## nadE – Glutamine-dependent NAD(+) synthetase in Mycolicibacterium smegmatis

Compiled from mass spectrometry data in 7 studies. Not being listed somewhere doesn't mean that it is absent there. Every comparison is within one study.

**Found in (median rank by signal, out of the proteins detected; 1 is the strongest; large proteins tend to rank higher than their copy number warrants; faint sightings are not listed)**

cultured cells	rank 730 of 3200 (6 studies, 440 to 960)

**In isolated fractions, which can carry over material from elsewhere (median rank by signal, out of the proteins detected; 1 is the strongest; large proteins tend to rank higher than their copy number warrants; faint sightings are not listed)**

cultured cells, ribosomes	rank 230 of 3100 (1 study)
cultured cells, soluble fraction	rank 350 of 1600 (1 study)